Title: Zinc finger protein 207 (ZNF207), Oryctolagus cuniculus

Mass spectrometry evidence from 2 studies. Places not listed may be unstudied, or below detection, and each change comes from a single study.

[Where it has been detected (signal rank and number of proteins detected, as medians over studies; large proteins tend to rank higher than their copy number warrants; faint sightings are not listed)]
* liver (Oryctolagus cuniculus with Rabbit haemorrhagic disease virus)  no. 610 of 1200 (1 study)
* liver  no. 650 of 1100 (1 study)
* heart left ventricle  no. 2700 of 4300 (1 study)